RHTO_00217 Pyridoxamine 5-phosphate oxidase-like protein, Rhodotorula toruloides

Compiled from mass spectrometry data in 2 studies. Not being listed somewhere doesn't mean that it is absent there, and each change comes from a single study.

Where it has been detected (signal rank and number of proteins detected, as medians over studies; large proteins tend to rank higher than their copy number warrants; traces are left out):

* cultured cells; no. 1900 of 2800 (1 study)

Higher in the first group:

* Rhodotorula toruloides cells grown on xylose in batch bioreactors; 120 h stationary phase vs 48 h exponential phase: 2.2× (n=3)
* Rhodotorula toruloides cells grown on xylose in batch bioreactors; 168 h late stationary phase vs 48 h exponential phase: 2.1× (n=3)